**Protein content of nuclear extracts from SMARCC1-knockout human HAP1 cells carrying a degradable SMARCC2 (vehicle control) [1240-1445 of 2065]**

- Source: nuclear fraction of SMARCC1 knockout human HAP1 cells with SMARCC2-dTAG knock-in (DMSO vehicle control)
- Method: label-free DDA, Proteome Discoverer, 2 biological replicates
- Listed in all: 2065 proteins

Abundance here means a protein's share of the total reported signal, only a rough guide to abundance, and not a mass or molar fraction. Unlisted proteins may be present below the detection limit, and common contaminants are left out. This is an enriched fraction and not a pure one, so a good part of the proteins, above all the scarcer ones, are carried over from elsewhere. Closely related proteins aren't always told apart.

| Rank | Gene name | Description | Abundance (ppm) | Known location |
| --- | --- | --- | --- | --- |
| 1240 | ZMPSTE24 | CAAX prenyl protease 1 homolog | 54 | endoplasmic reticulum and nucleus |
| 1241 | GPD2 | Glycerol-3-phosphate dehydrogenase, mitochondrial | 54 | mitochondrion |
| 1242 | WDR89 | WD repeat-containing protein 89 | 54 |  |
| 1243 | PPP1R18 | Phostensin | 54 | cytoplasm and cytoskeleton |
| 1244 | SP3 | Transcription factor Sp3 | 54 | nucleus and pml body |
| 1245 | CFAP20 | Cilia- and flagella-associated protein 20 | 54 | nucleus and cytoplasm |
| 1246 | CCNB2 | G2/mitotic-specific cyclin-B2 | 54 |  |
| 1247 | RPS27 | Small ribosomal subunit protein eS27 | 54 | cytoplasm and nucleus |
| 1248 | TTF2 | Transcription termination factor 2 | 53 | cytoplasm and nucleus |
| 1249 | CEP44 | Centrosomal protein of 44 kDa | 53 | cytoplasm and cytoskeleton |
| 1250 | INTS14 | Integrator complex subunit 14 | 53 | nucleus |
| 1251 | SAP130 | Histone deacetylase complex subunit SAP130 | 53 | nucleus |
| 1252 | TMED2 | Transmembrane emp24 domain-containing protein 2 | 53 | cytoplasmic vesicle membrane and cytoplasmic vesicle |
| 1253 | CDKN2A | Tumor suppressor ARF | 53 | nucleus and nucleolus |
| 1254 | ASH2L | Set1/Ash2 histone methyltransferase complex subunit ASH2 | 53 | nucleus |
| 1255 | KIN | DNA/RNA-binding protein KIN17 | 53 | nucleus and cytoplasm |
| 1256 | UQCRH | Cytochrome b-c1 complex subunit 6, mitochondrial | 53 | mitochondrion |
| 1257 | PRR36 | Proline-rich protein 36 | 53 |  |
| 1258 | BUD31 | Protein BUD31 homolog | 53 | nucleus |
| 1259 | ACAD9 | Complex I assembly factor ACAD9, mitochondrial | 52 | mitochondrion |
| 1260 | RAD21 | Double-strand-break repair protein rad21 homolog | 52 | nucleus and chromosome |
| 1261 | NDUFV1 | NADH dehydrogenase [ubiquinone] flavoprotein 1, mitochondrial | 52 | mitochondrion |
| 1262 | CEP41 | Centrosomal protein of 41 kDa | 52 | cytoplasm and cytoskeleton |
| 1263 | FTSJ3 | pre-rRNA 2'-O-ribose RNA methyltransferase FTSJ3 | 52 | nucleus and nucleolus |
| 1264 | UTP14A | U3 small nucleolar RNA-associated protein 14 homolog A | 52 | nucleus and nucleolus |
| 1265 | UBP1 | Upstream-binding protein 1 | 52 | nucleus |
| 1266 | TMED7 | Transmembrane emp24 domain-containing protein 7 | 52 | endoplasmic reticulum and Golgi |
| 1267 | CWC27 | Spliceosome-associated protein CWC27 homolog | 52 | nucleus |
| 1268 | MRPL1 | Large ribosomal subunit protein uL1m | 52 | mitochondrion |
| 1269 | TOMM22 | Mitochondrial import receptor subunit TOM22 homolog | 52 | mitochondrion |
| 1270 | MARK3 | MAP/microtubule affinity-regulating kinase 3 | 52 | cell membrane and cell projection |
| 1271 | GRWD1 | Glutamate-rich WD repeat-containing protein 1 | 51 | nucleus and nucleolus |
| 1272 | SP1 | Transcription factor Sp1 | 51 | nucleus and cytoplasm |
| 1273 | MRPS35 | Small ribosomal subunit protein mS35 | 51 | mitochondrion |
| 1274 | RCOR2 | REST corepressor 2 | 51 | nucleus |
| 1275 | NDUFA10 | NADH dehydrogenase [ubiquinone] 1 alpha subcomplex subunit 10, mitochondrial | 51 | mitochondrion |
| 1276 | RPP38 | Ribonuclease P protein subunit p38 | 51 | nucleus and nucleolus |
| 1277 | PDHX | Pyruvate dehydrogenase protein X component, mitochondrial | 51 | mitochondrion |
| 1278 | JUP | Junction plakoglobin | 51 | cell junction and adherens junction |
| 1279 | CASK | Peripheral plasma membrane protein CASK | 50 | nucleus and cytoplasm |
| 1280 | S100A9 | Protein S100-A9 | 50 | secreted and cytoplasm |
| 1281 | PPP2CB | Serine/threonine-protein phosphatase 2A catalytic subunit beta isoform | 50 | cytoplasm and nucleus |
| 1282 | SURF6 | Surfeit locus protein 6 | 50 | nucleus and nucleoplasm |
| 1283 | ZC3HC1 | Zinc finger C3HC-type protein 1 | 50 | nucleus |
| 1284 | EIF2AK2 | Interferon-induced, double-stranded RNA-activated protein kinase | 50 | cytoplasm and nucleus |
| 1285 | SNAP23 | Synaptosomal-associated protein 23 | 50 | cell membrane and synapse |
| 1286 | VPS72 | Vacuolar protein sorting-associated protein 72 homolog | 50 | nucleus |
| 1287 | MED16 | Mediator of RNA polymerase II transcription subunit 16 | 50 | nucleus |
| 1288 | C1D | Nuclear nucleic acid-binding protein C1D | 50 | nucleus and cytoplasm |
| 1289 | CBX8 | Chromobox protein homolog 8 | 49 | nucleus |
| 1290 | RPRD1B | Regulation of nuclear pre-mRNA domain-containing protein 1B | 49 | nucleus |
| 1291 | CDK12 | Cyclin-dependent kinase 12 | 49 | nucleus |
| 1292 | COX6A1 | Cytochrome c oxidase subunit 6A1, mitochondrial | 49 | mitochondrion |
| 1293 | PAK4 | Serine/threonine-protein kinase PAK 4 | 49 | cytoplasm |
| 1294 | BANF1 | Barrier-to-autointegration factor | 49 | nucleus and chromosome |
| 1295 | THOC7 | THO complex subunit 7 | 49 | cytoplasm and nucleus |
| 1296 | MORC2 | ATPase MORC2 | 49 | nucleus and cytoplasm |
| 1297 | PFN1 | Profilin-1 | 49 | cytoplasm and cytoskeleton |
| 1298 | GNL2 | Nucleolar GTP-binding protein 2 | 49 | nucleus and nucleolus |
| 1299 | H2AC21 | Histone H2A type 2-B | 48 | nucleus and chromosome |
| 1300 | USP36 | Ubiquitin carboxyl-terminal hydrolase 36 | 48 | nucleus and nucleolus |
| 1301 | ZNF687 | Zinc finger protein 687 | 48 | cytoplasm and nucleus |
| 1302 | LMNB1 | Lamin-B1 | 48 | nucleus |
| 1303 | MTCH2 | Mitochondrial carrier homolog 2 | 48 | mitochondrion |
| 1304 | VARS1 | Valine--tRNA ligase | 48 |  |
| 1305 | CDC16 | Cell division cycle protein 16 homolog | 48 | cytoplasm and cytoskeleton |
| 1306 | CISD1 | CDGSH iron-sulfur domain-containing protein 1 | 48 | mitochondrion |
| 1307 | YWHAH | 14-3-3 protein eta | 48 |  |
| 1308 | EIF5B | Eukaryotic translation initiation factor 5B | 48 | cytoplasm |
| 1309 | ABCB7 | Iron-sulfur clusters transporter ABCB7, mitochondrial | 48 | mitochondrion |
| 1310 | NXT1 | NTF2-related export protein 1 | 47 | nucleus and cytoplasm |
| 1311 | AIMP1 | Aminoacyl tRNA synthase complex-interacting multifunctional protein 1 | 47 | nucleus and cytoplasm |
| 1312 | PRPF38B | Pre-mRNA-splicing factor 38B | 47 | nucleus |
| 1313 | RBM22 | Pre-mRNA-splicing factor RBM22 | 47 | nucleus and cytoplasm |
| 1314 | MRPS25 | Small ribosomal subunit protein mS25 | 47 | mitochondrion |
| 1315 | MRPS31 | Small ribosomal subunit protein mS31 | 47 | mitochondrion |
| 1316 | SPATS2L | SPATS2-like protein | 47 | cytoplasm and nucleus |
| 1317 | TOP3A | DNA topoisomerase 3-alpha | 47 | mitochondrion |
| 1318 | MED14 | Mediator of RNA polymerase II transcription subunit 14 | 47 | nucleus |
| 1319 | RPF2 | Ribosome production factor 2 homolog | 47 | nucleus and nucleolus |
| 1320 | C2orf49 | Ashwin | 47 | nucleus |
| 1321 | MRPS28 | Small ribosomal subunit protein bS1m | 47 | mitochondrion |
| 1322 | YME1L1 | ATP-dependent zinc metalloprotease YME1L1 | 47 | mitochondrion |
| 1323 | SEC63 | Translocation protein SEC63 homolog | 46 | endoplasmic reticulum |
| 1324 | INTS11 | Integrator complex subunit 11 | 46 | nucleus and cytoplasm |
| 1325 | UHRF2 | E3 ubiquitin-protein ligase UHRF2 | 46 | nucleus and chromosome |
| 1326 | ATXN2L | Ataxin-2-like protein | 46 | membrane and cytoplasm |
| 1327 | CSNK1D | Casein kinase I isoform delta | 46 | cytoplasm and nucleus |
| 1328 | ARID3A | AT-rich interactive domain-containing protein 3A | 46 | nucleus and cytoplasm |
| 1329 | ZCCHC7 | Zinc finger CCHC domain-containing protein 7 | 46 | nucleus and nucleolus |
| 1330 | LSG1 | Large subunit GTPase 1 homolog | 46 | cytoplasm and endoplasmic reticulum |
| 1331 | RPS21 | Small ribosomal subunit protein eS21 | 45 | cytoplasm and cytosol |
| 1332 | NDUFA8 | NADH dehydrogenase [ubiquinone] 1 alpha subcomplex subunit 8 | 45 | mitochondrion |
| 1333 | GTF2F2 | General transcription factor IIF subunit 2 | 45 | nucleus |
| 1334 | KARS1 | Lysine--tRNA ligase | 45 | cytoplasm and cytosol |
| 1335 | SDHC | Succinate dehydrogenase cytochrome b560 subunit, mitochondrial | 45 | mitochondrion |
| 1336 | TOMM7 | Mitochondrial import receptor subunit TOM7 homolog | 45 | mitochondrion |
| 1337 | LSM2 | U6 snRNA-associated Sm-like protein LSm2 | 45 | nucleus |
| 1338 | RPL7L1 | Ribosomal protein uL30-like | 44 |  |
| 1339 | SUPT4H1 | Transcription elongation factor SPT4 | 44 | nucleus |
| 1340 | DYNC2H1 | Cytoplasmic dynein 2 heavy chain 1 | 44 | cytoplasm and cytoskeleton |
| 1341 | LUC7L | Putative RNA-binding protein Luc7-like 1 | 44 |  |
| 1342 | MED17 | Mediator of RNA polymerase II transcription subunit 17 | 44 | nucleus |
| 1343 | GOLIM4 | Golgi integral membrane protein 4 | 44 | Golgi and endosome membrane |
| 1344 | NDUFB10 | NADH dehydrogenase [ubiquinone] 1 beta subcomplex subunit 10 | 44 | mitochondrion |
| 1345 | MRPS34 | Small ribosomal subunit protein mS34 | 44 | mitochondrion |
| 1346 | WDR48 | WD repeat-containing protein 48 | 44 | nucleus and cytoplasm |
| 1347 | HLTF | Helicase-like transcription factor | 44 | cytoplasm and nucleus |
| 1348 | MYO10 | Unconventional myosin-X | 44 | cytoplasm and cytosol |
| 1349 | RIOX2 | Ribosomal oxygenase 2 | 44 | nucleus and nucleolus |
| 1350 | RBM15B | Putative RNA-binding protein 15B | 44 | nucleus and nucleoplasm |
| 1351 | MRPS7 | Small ribosomal subunit protein uS7m | 44 | mitochondrion |
| 1352 | RHOT2 | Mitochondrial Rho GTPase 2 | 44 | mitochondrion |
| 1353 | LARP1 | La-related protein 1 | 43 | cytoplasm and cytoplasmic granule |
| 1354 | RAP2B | Ras-related protein Rap-2b | 43 | recycling endosome membrane |
| 1355 | CGN | Cingulin | 43 | cell junction and tight junction |
| 1356 | NDUFA13 | NADH dehydrogenase [ubiquinone] 1 alpha subcomplex subunit 13 | 43 | mitochondrion and nucleus |
| 1357 | POLR1D | DNA-directed RNA polymerases I and III subunit RPAC2 | 43 | nucleus and nucleolus |
| 1358 | FAM120A | Constitutive coactivator of PPAR-gamma-like protein 1 | 43 | cytoplasm and cell membrane |
| 1359 | SREK1 | Splicing regulatory glutamine/lysine-rich protein 1 | 43 | nucleus |
| 1360 | STRAP | Serine-threonine kinase receptor-associated protein | 43 | cytoplasm and nucleus |
| 1361 | MRPL13 | Large ribosomal subunit protein uL13m | 43 | mitochondrion |
| 1362 | VPS35 | Vacuolar protein sorting-associated protein 35 | 43 | cytoplasm and membrane |
| 1363 | BCORL1 | BCL-6 corepressor-like protein 1 | 43 | nucleus |
| 1364 | PHGDH | D-3-phosphoglycerate dehydrogenase | 42 |  |
| 1365 | GALNT2 | Polypeptide N-acetylgalactosaminyltransferase 2 | 42 | Golgi and secreted |
| 1366 | TIA1 | Cytotoxic granule associated RNA binding protein TIA1 | 42 | nucleus and cytoplasm |
| 1367 | RP2 | Protein XRP2 | 42 | cell membrane and cell projection |
| 1368 | PPP1R12B | Protein phosphatase 1 regulatory subunit 12B | 42 | cytoplasm and cytoskeleton |
| 1369 | MEN1 | Menin | 42 | nucleus |
| 1370 | POGZ | Pogo transposable element with ZNF domain | 42 | nucleus and chromosome |
| 1371 | NVL | Nuclear valosin-containing protein-like | 42 | nucleus and nucleoplasm |
| 1372 | RAE1 | mRNA export factor RAE1 | 42 | cytoplasm and nucleus |
| 1373 | TTF1 | Transcription termination factor 1 | 42 | nucleus and nucleolus |
| 1374 | CHCHD1 | Small ribosomal subunit protein mS37 | 42 | mitochondrion and nucleus |
| 1375 | PTBP3 | Polypyrimidine tract-binding protein 3 | 42 |  |
| 1376 | BCS1L | Mitochondrial chaperone BCS1 | 42 | mitochondrion |
| 1377 | MED12 | Mediator of RNA polymerase II transcription subunit 12 | 42 | nucleus |
| 1378 | SRSF11 | Serine/arginine-rich splicing factor 11 | 42 | nucleus |
| 1379 | DYNC1LI2 | Cytoplasmic dynein 1 light intermediate chain 2 | 42 | cytoplasm and cytoskeleton |
| 1380 | CNOT1 | CCR4-NOT transcription complex subunit 1 | 41 | cytoplasm and p-body |
| 1381 | RAD18 | E3 ubiquitin-protein ligase RAD18 | 41 | nucleus and cytoplasm |
| 1382 | GNG12 | Guanine nucleotide-binding protein G(I)/G(S)/G(O) subunit gamma-12 | 41 | cell membrane |
| 1383 | NOL7 | U3 small nucleolar RNA-associated protein NOL7 | 41 | nucleus and nucleolus |
| 1384 | SPTBN4 | Spectrin beta chain, non-erythrocytic 4 | 41 | cytoplasm and cytoskeleton |
| 1385 | EEF1A2 | Elongation factor 1-alpha 2 | 41 | endoplasmic reticulum |
| 1386 | EIF3CL | Eukaryotic translation initiation factor 3 subunit C-like protein | 41 | cytoplasm |
| 1387 | SEC11A | Signal peptidase complex catalytic subunit SEC11A | 41 | endoplasmic reticulum |
| 1388 | LARP4 | La-related protein 4 | 41 | cytoplasm and stress granule |
| 1389 | SYF2 | Pre-mRNA-splicing factor SYF2 | 41 | nucleus |
| 1390 | INTS8 | Integrator complex subunit 8 | 41 | nucleus and chromosome |
| 1391 | SLC25A10 | Mitochondrial dicarboxylate carrier | 41 | mitochondrion |
| 1392 | EMC1 | ER membrane protein complex subunit 1 | 41 | endoplasmic reticulum |
| 1393 | TUBB4A | Tubulin beta-4A chain | 41 | cytoplasm and cytoskeleton |
| 1394 | SSB | Lupus La protein | 41 | nucleus |
| 1395 | MRPL46 | Large ribosomal subunit protein mL46 | 40 | mitochondrion |
| 1396 | MRPL9 | Large ribosomal subunit protein bL9m | 40 | mitochondrion |
| 1397 | PATZ1 | POZ-, AT hook-, and zinc finger-containing protein 1 | 40 | nucleus |
| 1398 | RSBN1L | Lysine-specific demethylase RSBN1L | 40 | nucleus |
| 1399 | ADD2 | Beta-adducin | 40 | cytoplasm and cytoskeleton |
| 1400 | DCTN5 | Dynactin subunit 5 | 40 | cytoplasm and cytoskeleton |
| 1401 | CCDC137 | Coiled-coil domain-containing protein 137 | 40 | chromosome |
| 1402 | ETFDH | Electron transfer flavoprotein-ubiquinone oxidoreductase, mitochondrial | 40 | mitochondrion |
| 1403 | SVIL | Supervillin | 40 | cell membrane and cytoplasm |
| 1404 | DSP | Desmoplakin | 40 | cell junction and desmosome |
| 1405 | NOP10 | H/ACA ribonucleoprotein complex subunit 3 | 40 | nucleus and nucleolus |
| 1406 | FKBP8 | Peptidyl-prolyl cis-trans isomerase FKBP8 | 39 | mitochondrion |
| 1407 | NUMB | Protein numb homolog | 39 | cell membrane and endosome membrane |
| 1408 | MAP1A | Microtubule-associated protein 1A | 39 | cytoplasm and cytoskeleton |
| 1409 | RPS17 | Small ribosomal subunit protein eS17 | 39 | cytoplasm and nucleus |
| 1410 | LRWD1 | Leucine-rich repeat and WD repeat-containing protein 1 | 39 | nucleus and chromosome |
| 1411 | UQCRQ | Cytochrome b-c1 complex subunit 8 | 39 | mitochondrion |
| 1412 | PDIA5 | Protein disulfide-isomerase A5 | 39 | endoplasmic reticulum |
| 1413 | BOD1L1 | Biorientation of chromosomes in cell division protein 1-like 1 | 39 | chromosome |
| 1414 | INTS12 | Integrator complex subunit 12 | 39 | nucleus |
| 1415 | EXOSC1 | Exosome complex component CSL4 | 39 | nucleus and nucleolus |
| 1416 | PALM2AKAP2 | PALM2-AKAP2 fusion protein | 39 | apical cell membrane |
| 1417 | MYO5B | Unconventional myosin-Vb | 39 | cytoplasm |
| 1418 | TUBG1 | Tubulin gamma-1 chain | 38 | cytoplasm and cytoskeleton |
| 1419 | PQBP1 | Polyglutamine-binding protein 1 | 38 | nucleus and cytoplasmic granule |
| 1420 | TUBB2A | Tubulin beta-2A chain | 38 | cytoplasm and cytoskeleton |
| 1421 | TFCP2 | Alpha-globin transcription factor CP2 | 38 | nucleus |
| 1422 | SRSF12 | Serine/arginine-rich splicing factor 12 | 38 | nucleus |
| 1423 | IGF2R | Cation-independent mannose-6-phosphate receptor | 38 | Golgi and endosome membrane |
| 1424 | HSD17B10 | 3-hydroxyacyl-CoA dehydrogenase type-2 | 38 | mitochondrion |
| 1425 | UFL1 | E3 UFM1-protein ligase 1 | 38 | endoplasmic reticulum and cytoplasm |
| 1426 | DHCR24 | Delta(24)-sterol reductase | 38 | endoplasmic reticulum and Golgi |
| 1427 | MYO1D | Unconventional myosin-Id | 38 | cytoplasm and perikaryon |
| 1428 | LASP1 | LIM and SH3 domain protein 1 | 37 | cytoplasm and cell cortex |
| 1429 | NDUFB5 | NADH dehydrogenase [ubiquinone] 1 beta subcomplex subunit 5, mitochondrial | 37 | mitochondrion |
| 1430 | ANAPC2 | Anaphase-promoting complex subunit 2 | 37 |  |
| 1431 | PRCC | Proline-rich protein PRCC | 37 | nucleus |
| 1432 | ARF3 | ADP-ribosylation factor 3 | 37 | Golgi and cytoplasm |
| 1433 | EDC3 | Enhancer of mRNA-decapping protein 3 | 37 | cytoplasm and p-body |
| 1434 | POLB | DNA polymerase beta | 37 | nucleus and cytoplasm |
| 1435 | PDZD11 | PDZ domain-containing protein 11 | 37 | secreted and cytoplasm |
| 1436 | PHF2 | Lysine-specific demethylase PHF2 | 37 | nucleus and nucleolus |
| 1437 | ERMP1 | Endoplasmic reticulum metallopeptidase 1 | 37 | endoplasmic reticulum |
| 1438 | MRPL39 | Large ribosomal subunit protein mL39 | 37 | mitochondrion |
| 1439 | H2AC20 | Histone H2A type 2-C | 37 | nucleus and chromosome |
| 1440 | RTF1 | RNA polymerase-associated protein RTF1 homolog | 37 | nucleus and nucleoplasm |
| 1441 | WAPL | Wings apart-like protein homolog | 36 | nucleus and chromosome |
| 1442 | CHRAC1 | Chromatin accessibility complex protein 1 | 36 | nucleus |
| 1443 | FILIP1 | Filamin-A-interacting protein 1 | 36 | cytoplasm and cytoskeleton |
| 1444 | SLU7 | Pre-mRNA-splicing factor SLU7 | 36 | nucleus and cytoplasm |
| 1445 | ARL6IP4 | ADP-ribosylation factor-like protein 6-interacting protein 4 | 36 | nucleus and nucleolus |